Rattus norvegicus Ccl9 – C-C motif chemokine ligand 9

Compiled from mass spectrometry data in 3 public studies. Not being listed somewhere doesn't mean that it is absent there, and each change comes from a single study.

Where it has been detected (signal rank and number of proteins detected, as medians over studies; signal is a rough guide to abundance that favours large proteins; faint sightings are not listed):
NR8383 cells: #3900 of 6000 (1 study)

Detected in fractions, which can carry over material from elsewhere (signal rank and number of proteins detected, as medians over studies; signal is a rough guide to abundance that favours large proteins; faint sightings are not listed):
primary hepatocytes, culture medium: #140 of 720 (1 study)

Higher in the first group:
rat alveolar macrophage NR8383 cells | iE-DAP (24 h) vs untreated | 4.3-fold (n=4)

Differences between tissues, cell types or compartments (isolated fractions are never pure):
femoral bone tissue of rats | defect callus with scaffold vs contralateral bone, diabetic rats, 21 days | 1.7-fold higher (n=4)